**Protein content of human T98G, LN-229 and U251 glioblastoma cells transfected with control siRNA [1-539 of 3235]**

T98G, LN-229 and U251 are widely used human glioblastoma cell lines. Each was transiently transfected with a pool of non-targeting siRNAs by lipofection. These cells served as controls for HOTAIRM1 knockdown, and the measurements are an average across the three lines.

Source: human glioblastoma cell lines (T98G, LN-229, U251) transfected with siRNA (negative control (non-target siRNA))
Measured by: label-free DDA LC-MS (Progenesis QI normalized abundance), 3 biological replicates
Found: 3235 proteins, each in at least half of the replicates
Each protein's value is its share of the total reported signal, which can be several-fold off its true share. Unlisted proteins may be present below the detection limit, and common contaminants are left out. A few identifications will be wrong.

| rank | gene | amount (%) |
| --- | --- | --- |
| 1 | VIM/INA | 8.4 |
| 2 | PKM | 2.6 |
| 3 | GAPDH | 2.6 |
| 4 | HSPA5 | 1.8 |
| 5 | ANXA2 | 1.3 |
| 6 | ACTB/POTEF | 1.3 |
| 7 | ENO1 | 1.1 |
| 8 | HSP90B1 | 1 |
| 9 | FLNA | 1 |
| 10 | HNRNPA2B1 | 0.94 |
| 11 | PLEC | 0.92 |
| 12 | CLTC | 0.92 |
| 13 | H4C1 | 0.87 |
| 14 | LMNA | 0.83 |
| 15 | HSPA8 | 0.78 |
| 16 | ATP5F1A | 0.77 |
| 17 | P4HB | 0.76 |
| 18 | CALR | 0.73 |
| 19 | MYH9/MYH11 | 0.71 |
| 20 | PPIA | 0.68 |
| 21 | PDIA3 | 0.65 |
| 22 | ALDOA | 0.65 |
| 23 | EEF2 | 0.65 |
| 24 | SERPINH1 | 0.62 |
| 25 | HSPD1 | 0.61 |
| 26 | GANAB | 0.59 |
| 27 | AHNAK | 0.59 |
| 28 | EEF1A1 | 0.57 |
| 29 | ACTN4 | 0.55 |
| 30 | ATP5F1B | 0.55 |
| 31 | CKAP4 | 0.54 |
| 32 | PGK1 | 0.52 |
| 33 | HNRNPK | 0.51 |
| 34 | TPI1 | 0.5 |
| 35 | PDIA4 | 0.5 |
| 36 | HSP90AB1/HSP90AA4P | 0.5 |
| 37 | TKT | 0.49 |
| 38 | PRDX1 | 0.48 |
| 39 | CANX | 0.48 |
| 40 | RPN1 | 0.46 |
| 41 | EPHX1 | 0.43 |
| 42 | LDHA | 0.43 |
| 43 | HNRNPA1 | 0.43 |
| 44 | PPIB | 0.42 |
| 45 | ACTN1 | 0.42 |
| 46 | CTSD | 0.41 |
| 47 | VCP | 0.4 |
| 48 | PDIA6 | 0.39 |
| 49 | HSP90AA1 | 0.38 |
| 50 | NCL | 0.37 |
| 51 | HSPA9 | 0.37 |
| 52 | VDAC1 | 0.37 |
| 53 | MDH2 | 0.36 |
| 54 | PFN1 | 0.35 |
| 55 | RPS27A | 0.33 |
| 56 | NQO1 | 0.31 |
| 57 | GPI | 0.31 |
| 58 | G6PD | 0.31 |
| 59 | RACK1 | 0.3 |
| 60 | XRCC5 | 0.3 |
| 61 | TUBB | 0.3 |
| 62 | HNRNPU | 0.29 |
| 63 | COL6A3 | 0.28 |
| 64 | SOD2 | 0.27 |
| 65 | ANXA5 | 0.27 |
| 66 | EEF1G | 0.26 |
| 67 | HNRNPC | 0.26 |
| 68 | AKR1B1 | 0.26 |
| 69 | ACTC1 | 0.25 |
| 70 | LGALS1 | 0.25 |
| 71 | HNRNPA3 | 0.24 |
| 72 | FN1 | 0.23 |
| 73 | CFL1 | 0.23 |
| 74 | ANXA1 | 0.22 |
| 75 | SND1 | 0.22 |
| 76 | DHX9 | 0.22 |
| 77 | TFRC | 0.22 |
| 78 | RFC3 | 0.21 |
| 79 | VDAC2 | 0.2 |
| 80 | LDHB | 0.2 |
| 81 | CCT8 | 0.2 |
| 82 | PHB1 | 0.2 |
| 83 | PTBP1 | 0.2 |
| 84 | XRCC6 | 0.2 |
| 85 | DDOST | 0.2 |
| 86 | RPSA | 0.19 |
| 87 | HYOU1 | 0.19 |
| 88 | CCT3 | 0.19 |
| 89 | RAN | 0.19 |
| 90 | PGAM1 | 0.19 |
| 91 | MATR3 | 0.18 |
| 92 | HSPB1 | 0.18 |
| 93 | WDR1 | 0.17 |
| 94 | RPS3 | 0.17 |
| 95 | RPN2 | 0.17 |
| 96 | UBA1 | 0.17 |
| 97 | NPM1 | 0.17 |
| 98 | YWHAZ | 0.17 |
| 99 | TLN1 | 0.17 |
| 100 | GOT2 | 0.17 |
| 101 | FASN | 0.16 |
| 102 | RPLP0 | 0.16 |
| 103 | FLOT1 | 0.16 |
| 104 | PHB2 | 0.15 |
| 105 | TUFM | 0.15 |
| 106 | MSN | 0.15 |
| 107 | SHMT2 | 0.15 |
| 108 | DPYSL2 | 0.15 |
| 109 | LRPPRC | 0.15 |
| 110 | TCP1 | 0.15 |
| 111 | SFPQ | 0.15 |
| 112 | GFPT2 | 0.15 |
| 113 | ILF2 | 0.15 |
| 114 | RAB7A | 0.14 |
| 115 | CCT6A | 0.14 |
| 116 | ITGB1 | 0.14 |
| 117 | TXNDC5 | 0.14 |
| 118 | LMNB1 | 0.14 |
| 119 | P4HA2 | 0.14 |
| 120 | NT5E | 0.13 |
| 121 | RPL12 | 0.13 |
| 122 | WARS1 | 0.13 |
| 123 | PLOD2 | 0.13 |
| 124 | CCT2 | 0.13 |
| 125 | TALDO1 | 0.13 |
| 126 | ATP1A1 | 0.13 |
| 127 | HSPA1A | 0.13 |
| 128 | RTN4 | 0.13 |
| 129 | CCT4 | 0.13 |
| 130 | SLC3A2 | 0.13 |
| 131 | PRKCSH | 0.13 |
| 132 | HNRNPL | 0.13 |
| 133 | HSD17B4 | 0.12 |
| 134 | HSPA4 | 0.12 |
| 135 | LAMB1 | 0.12 |
| 136 | EIF4A1 | 0.12 |
| 137 | FLNB | 0.12 |
| 138 | MVP | 0.12 |
| 139 | PABPC1 | 0.12 |
| 140 | SQSTM1 | 0.12 |
| 141 | NAMPT | 0.12 |
| 142 | ANXA6 | 0.12 |
| 143 | ITGA3 | 0.12 |
| 144 | DYNC1H1 | 0.12 |
| 145 | KPNB1 | 0.12 |
| 146 | HNRNPM | 0.12 |
| 147 | DDX5 | 0.12 |
| 148 | SYNCRIP | 0.12 |
| 149 | CCT7 | 0.11 |
| 150 | ANPEP | 0.11 |
| 151 | SNRNP200 | 0.11 |
| 152 | P4HA1 | 0.11 |
| 153 | DHX15 | 0.11 |
| 154 | CTSB | 0.11 |
| 155 | ALDOC | 0.11 |
| 156 | SRSF1 | 0.11 |
| 157 | VCL | 0.11 |
| 158 | SLC25A5 | 0.11 |
| 159 | GSTP1 | 0.11 |
| 160 | CS | 0.11 |
| 161 | MYOF | 0.11 |
| 162 | HK1 | 0.11 |
| 163 | SF3B3 | 0.11 |
| 164 | IDH2 | 0.1 |
| 165 | ACO2 | 0.1 |
| 166 | CCT5 | 0.1 |
| 167 | SPTAN1 | 0.1 |
| 168 | CLIC1/CLIC5 | 0.1 |
| 169 | DDX17 | 0.1 |
| 170 | YWHAE | 0.099 |
| 171 | EPRS1 | 0.098 |
| 172 | DDB1 | 0.096 |
| 173 | HEXB | 0.096 |
| 174 | EFTUD2 | 0.095 |
| 175 | H2BC11 | 0.094 |
| 176 | SPTBN1 | 0.094 |
| 177 | TRIM28 | 0.092 |
| 178 | COL6A1 | 0.091 |
| 179 | FSCN1 | 0.091 |
| 180 | RRBP1/SYNE2 | 0.09 |
| 181 | ACLY | 0.09 |
| 182 | COPA | 0.089 |
| 183 | PRKDC | 0.089 |
| 184 | HADHA | 0.089 |
| 185 | COPB2 | 0.089 |
| 186 | HNRNPD | 0.088 |
| 187 | PRPF19/MLST8 | 0.088 |
| 188 | UQCRC1 | 0.088 |
| 189 | PSMA5 | 0.087 |
| 190 | MYO1C | 0.086 |
| 191 | HNRNPH1 | 0.084 |
| 192 | ATP2A2 | 0.084 |
| 193 | KHSRP | 0.084 |
| 194 | EIF3A | 0.084 |
| 195 | RAB11B/RAB11A | 0.083 |
| 196 | TAGLN2 | 0.082 |
| 197 | LAP3 | 0.082 |
| 198 | ACTR3 | 0.082 |
| 199 | HNRNPUL2 | 0.081 |
| 200 | ILF3/STRBP | 0.081 |
| 201 | PRMT1 | 0.08 |
| 202 | PRDX6 | 0.08 |
| 203 | TXNRD1 | 0.08 |
| 204 | GNPDA1 | 0.08 |
| 205 | IMMT | 0.078 |
| 206 | VDAC3 | 0.078 |
| 207 | HNRNPR | 0.078 |
| 208 | PRDX3 | 0.078 |
| 209 | LMNB2 | 0.077 |
| 210 | CALD1 | 0.077 |
| 211 | EEF1D | 0.077 |
| 212 | PGD | 0.076 |
| 213 | CDK4/CDK17 | 0.076 |
| 214 | ELAVL1 | 0.076 |
| 215 | CAP1 | 0.076 |
| 216 | RNH1 | 0.076 |
| 217 | ACADVL | 0.076 |
| 218 | HDLBP | 0.076 |
| 219 | HNRNPA0 | 0.075 |
| 220 | PCNA | 0.075 |
| 221 | EIF3B | 0.075 |
| 222 | DARS1 | 0.074 |
| 223 | CAPZB | 0.074 |
| 224 | PSMA7 | 0.074 |
| 225 | PAICS | 0.072 |
| 226 | RAB2A | 0.072 |
| 227 | DDX1 | 0.071 |
| 228 | OAT | 0.071 |
| 229 | UGGT1 | 0.071 |
| 230 | IQGAP1 | 0.071 |
| 231 | PSMD2 | 0.071 |
| 232 | SF3A1 | 0.07 |
| 233 | ATIC | 0.07 |
| 234 | CDK6 | 0.07 |
| 235 | RPS2 | 0.07 |
| 236 | SEPTIN2 | 0.069 |
| 237 | NUMA1 | 0.068 |
| 238 | RPS10 | 0.068 |
| 239 | UGDH | 0.068 |
| 240 | RARS1 | 0.068 |
| 241 | PARK7 | 0.067 |
| 242 | FLNC | 0.067 |
| 243 | ALDH2 | 0.067 |
| 244 | LRRC59 | 0.066 |
| 245 | PLOD3 | 0.066 |
| 246 | NONO | 0.066 |
| 247 | STIP1 | 0.065 |
| 248 | PRDX4 | 0.065 |
| 249 | CORO1C | 0.065 |
| 250 | RPS3A | 0.065 |
| 251 | ERP29 | 0.065 |
| 252 | RPL4 | 0.064 |
| 253 | CRTAP | 0.064 |
| 254 | PA2G4 | 0.064 |
| 255 | EIF4A3 | 0.064 |
| 256 | EIF5A | 0.064 |
| 257 | GLUD1 | 0.064 |
| 258 | ACAT1 | 0.063 |
| 259 | SSR4 | 0.063 |
| 260 | PSMC2 | 0.063 |
| 261 | MTHFD1 | 0.063 |
| 262 | HSD17B10 | 0.063 |
| 263 | UQCRC2 | 0.063 |
| 264 | HSPH1 | 0.062 |
| 265 | ACSL4 | 0.061 |
| 266 | CD44 | 0.061 |
| 267 | PHGDH | 0.06 |
| 268 | YWHAQ | 0.06 |
| 269 | PLOD1 | 0.06 |
| 270 | G3BP1 | 0.059 |
| 271 | ATP5PO | 0.059 |
| 272 | SSRP1 | 0.059 |
| 273 | C1QBP | 0.059 |
| 274 | PPIF | 0.059 |
| 275 | CSE1L | 0.059 |
| 276 | FNDC3B | 0.057 |
| 277 | PSMA1 | 0.057 |
| 278 | HADHB | 0.057 |
| 279 | U2AF2 | 0.057 |
| 280 | RUVBL1 | 0.057 |
| 281 | COPB1 | 0.057 |
| 282 | KARS1 | 0.056 |
| 283 | STAT1 | 0.056 |
| 284 | ALDH18A1 | 0.056 |
| 285 | GNAI2 | 0.056 |
| 286 | SRSF3 | 0.056 |
| 287 | SF3A3 | 0.055 |
| 288 | ATP1B3 | 0.055 |
| 289 | ASPH | 0.055 |
| 290 | RPS12 | 0.055 |
| 291 | PUF60 | 0.055 |
| 292 | MAP1B | 0.055 |
| 293 | HNRNPH3 | 0.055 |
| 294 | PLS3 | 0.055 |
| 295 | LMAN2 | 0.055 |
| 296 | ARHGDIA | 0.055 |
| 297 | HDHD5 | 0.055 |
| 298 | COLGALT1 | 0.054 |
| 299 | PSMD11 | 0.054 |
| 300 | COMT | 0.054 |
| 301 | CAPN2 | 0.054 |
| 302 | PCBP1 | 0.054 |
| 303 | GDI2 | 0.053 |
| 304 | HNRNPDL | 0.053 |
| 305 | PRDX5 | 0.053 |
| 306 | IPO5 | 0.053 |
| 307 | DLD | 0.053 |
| 308 | GPD2 | 0.053 |
| 309 | BSG | 0.053 |
| 310 | QARS1 | 0.053 |
| 311 | KHDRBS1/KHDRBS3 | 0.053 |
| 312 | PSMB1 | 0.052 |
| 313 | AP2B1 | 0.052 |
| 314 | ADH5 | 0.051 |
| 315 | CAND1 | 0.051 |
| 316 | HNRNPF | 0.051 |
| 317 | PIP4K2C | 0.051 |
| 318 | ETFB | 0.051 |
| 319 | FH | 0.051 |
| 320 | HSPE1 | 0.051 |
| 321 | ARPC4 | 0.051 |
| 322 | ATL3 | 0.05 |
| 323 | CYB5R3 | 0.05 |
| 324 | XPO1 | 0.05 |
| 325 | PFKP | 0.05 |
| 326 | MCM7 | 0.05 |
| 327 | COPG1 | 0.05 |
| 328 | PSMD1 | 0.05 |
| 329 | TNPO1 | 0.05 |
| 330 | AK2 | 0.049 |
| 331 | ETFA | 0.049 |
| 332 | AHCY | 0.049 |
| 333 | SF3B1 | 0.049 |
| 334 | DSTN | 0.049 |
| 335 | PSMD13 | 0.049 |
| 336 | RPS8 | 0.049 |
| 337 | MCM6 | 0.049 |
| 338 | SUPT16H | 0.049 |
| 339 | PYGB | 0.049 |
| 340 | P3H1 | 0.048 |
| 341 | NSF | 0.048 |
| 342 | POR | 0.048 |
| 343 | NARS1 | 0.048 |
| 344 | PSMC4 | 0.048 |
| 345 | MIF | 0.048 |
| 346 | ARCN1 | 0.048 |
| 347 | DST | 0.047 |
| 348 | EIF2S3 | 0.047 |
| 349 | APMAP | 0.047 |
| 350 | DPYSL3 | 0.047 |
| 351 | IGF2R | 0.047 |
| 352 | EIF4G1 | 0.047 |
| 353 | GTF2I | 0.047 |
| 354 | PDCD6IP | 0.047 |
| 355 | MDH1 | 0.047 |
| 356 | ERP44 | 0.046 |
| 357 | PRPF8 | 0.046 |
| 358 | RUVBL2 | 0.046 |
| 359 | AARS1 | 0.046 |
| 360 | FBL | 0.046 |
| 361 | PSMA6 | 0.045 |
| 362 | SNRPB | 0.045 |
| 363 | PSME1 | 0.045 |
| 364 | MYDGF | 0.045 |
| 365 | AGPS | 0.045 |
| 366 | SSB | 0.045 |
| 367 | TRA2B | 0.045 |
| 368 | B2M | 0.045 |
| 369 | RPS4X/RPS4Y1 | 0.045 |
| 370 | FKBP9 | 0.044 |
| 371 | IDH1 | 0.044 |
| 372 | PCBP2 | 0.044 |
| 373 | RPL5 | 0.044 |
| 374 | SLC25A3 | 0.044 |
| 375 | PDLIM1 | 0.044 |
| 376 | ATP6V1B2 | 0.044 |
| 377 | IMPDH2 | 0.044 |
| 378 | RPS20 | 0.044 |
| 379 | CAPZA1 | 0.044 |
| 380 | FKBP4 | 0.044 |
| 381 | CAV1 | 0.043 |
| 382 | MCM3 | 0.043 |
| 383 | NES | 0.043 |
| 384 | MYL6 | 0.043 |
| 385 | UPF1 | 0.042 |
| 386 | GSTO1 | 0.042 |
| 387 | RPL11 | 0.042 |
| 388 | RALY | 0.042 |
| 389 | SDHA | 0.042 |
| 390 | GARS1 | 0.042 |
| 391 | IPO7 | 0.041 |
| 392 | CSDE1/CACNA1S | 0.041 |
| 393 | GLS | 0.041 |
| 394 | PLIN3 | 0.041 |
| 395 | ARPC3 | 0.041 |
| 396 | ARPC2 | 0.041 |
| 397 | RCC2 | 0.041 |
| 398 | STRAP | 0.04 |
| 399 | NUP93 | 0.04 |
| 400 | EIF3C | 0.04 |
| 401 | HNRNPUL1 | 0.04 |
| 402 | LMAN1 | 0.04 |
| 403 | KPNA2 | 0.04 |
| 404 | DBN1 | 0.04 |
| 405 | TPR | 0.04 |
| 406 | GSR | 0.04 |
| 407 | SFXN1 | 0.04 |
| 408 | SRPRB | 0.04 |
| 409 | SNRPD2 | 0.04 |
| 410 | EIF6 | 0.04 |
| 411 | LARS1 | 0.039 |
| 412 | CACYBP | 0.039 |
| 413 | RPS15A | 0.039 |
| 414 | CALU | 0.039 |
| 415 | RPS16 | 0.039 |
| 416 | MX1 | 0.039 |
| 417 | SEPTIN7 | 0.039 |
| 418 | OGDH | 0.039 |
| 419 | TRAP1 | 0.039 |
| 420 | FKBP10 | 0.039 |
| 421 | SEPTIN9 | 0.039 |
| 422 | ERAP2 | 0.038 |
| 423 | ATP6V1A | 0.038 |
| 424 | DLST | 0.038 |
| 425 | ERO1A | 0.038 |
| 426 | EIF3I | 0.038 |
| 427 | VAPA | 0.038 |
| 428 | CDC42 | 0.038 |
| 429 | NPEPPS | 0.038 |
| 430 | DDX42 | 0.037 |
| 431 | FKBP2 | 0.037 |
| 432 | PARP1 | 0.037 |
| 433 | RPL30 | 0.037 |
| 434 | SERPINB2 | 0.037 |
| 435 | EIF3L | 0.037 |
| 436 | SEC31A | 0.037 |
| 437 | HNRNPAB | 0.037 |
| 438 | IARS1 | 0.036 |
| 439 | H2AZ1 | 0.036 |
| 440 | THY1 | 0.036 |
| 441 | ACADM | 0.036 |
| 442 | YWHAB | 0.036 |
| 443 | SLC25A6 | 0.036 |
| 444 | ATP5F1C | 0.036 |
| 445 | ECHS1 | 0.036 |
| 446 | EIF2S1 | 0.035 |
| 447 | SNRPD3 | 0.035 |
| 448 | COL6A2 | 0.035 |
| 449 | KYNU | 0.035 |
| 450 | H2BC12 | 0.035 |
| 451 | PSMC6 | 0.035 |
| 452 | LIMA1 | 0.035 |
| 453 | MCM2 | 0.035 |
| 454 | MYL12A | 0.035 |
| 455 | PPP2R1A | 0.035 |
| 456 | PC | 0.034 |
| 457 | AKR1B10 | 0.034 |
| 458 | YWHAG | 0.034 |
| 459 | CAP2 | 0.034 |
| 460 | GALNT2 | 0.034 |
| 461 | RANGAP1 | 0.034 |
| 462 | RAB3GAP1 | 0.034 |
| 463 | KTN1 | 0.034 |
| 464 | ALDH7A1 | 0.034 |
| 465 | SNRNP70 | 0.034 |
| 466 | SQOR | 0.034 |
| 467 | HIBADH | 0.034 |
| 468 | GNS | 0.034 |
| 469 | TMX1 | 0.033 |
| 470 | RBM14 | 0.033 |
| 471 | AIFM1 | 0.033 |
| 472 | PSMA4 | 0.033 |
| 473 | SYNM | 0.033 |
| 474 | NSDHL | 0.033 |
| 475 | RPS25 | 0.033 |
| 476 | RCN1 | 0.033 |
| 477 | EIF5B | 0.033 |
| 478 | NAP1L1 | 0.032 |
| 479 | ACTR2 | 0.032 |
| 480 | CYCS | 0.032 |
| 481 | SRSF7 | 0.032 |
| 482 | RECQL | 0.032 |
| 483 | CCAR2 | 0.032 |
| 484 | TOMM40 | 0.032 |
| 485 | LAMC1 | 0.032 |
| 486 | PEBP1 | 0.032 |
| 487 | RCC1 | 0.032 |
| 488 | NDUFS1 | 0.031 |
| 489 | SLC25A13 | 0.031 |
| 490 | SEC23A | 0.031 |
| 491 | IDH3A | 0.031 |
| 492 | DDX39B | 0.031 |
| 493 | NUDT21 | 0.031 |
| 494 | NUP155 | 0.031 |
| 495 | PSMD6 | 0.031 |
| 496 | H3C15 | 0.031 |
| 497 | GLG1 | 0.031 |
| 498 | RPS19 | 0.031 |
| 499 | DNM1L | 0.031 |
| 500 | DDX3X | 0.031 |
| 501 | MCM4 | 0.031 |
| 502 | GNB2 | 0.031 |
| 503 | LGALS3BP | 0.031 |
| 504 | ESYT1 | 0.031 |
| 505 | H3C1 | 0.031 |
| 506 | FEN1 | 0.031 |
| 507 | VPS35 | 0.031 |
| 508 | PSMC5 | 0.031 |
| 509 | CBX3 | 0.03 |
| 510 | ENG | 0.03 |
| 511 | RTCB | 0.03 |
| 512 | CTNND1 | 0.03 |
| 513 | XRN2 | 0.03 |
| 514 | NAPA | 0.03 |
| 515 | SLC1A5 | 0.03 |
| 516 | ABCE1 | 0.03 |
| 517 | NDUFS3 | 0.03 |
| 518 | CLIC4 | 0.029 |
| 519 | ECH1 | 0.029 |
| 520 | EIF3F | 0.029 |
| 521 | GSN | 0.029 |
| 522 | RPS14 | 0.029 |
| 523 | CYC1 | 0.029 |
| 524 | EGFR | 0.029 |
| 525 | ITGAV | 0.029 |
| 526 | DDX6 | 0.029 |
| 527 | CNDP2 | 0.029 |
| 528 | AP2A1 | 0.029 |
| 529 | EIF3E | 0.029 |
| 530 | GNB1 | 0.029 |
| 531 | PSMC3 | 0.029 |
| 532 | CSNK2A1 | 0.029 |
| 533 | HADH | 0.029 |
| 534 | TMED10 | 0.029 |
| 535 | TPP1 | 0.028 |
| 536 | VARS1 | 0.028 |
| 537 | DECR1 | 0.028 |
| 538 | PSME2 | 0.028 |
| 539 | TMEM43 | 0.028 |

Vimentin is by far the most abundant protein, followed by glycolytic enzymes and endoplasmic reticulum chaperones such as BiP, endoplasmin, calreticulin and several protein disulfide-isomerases. Serpin H1, a collagen-specific chaperone, also ranks high, as expected for mesenchymal-like tumour cells. Because the values combine three distinct cell lines, a protein abundant in only one of them can still rank high.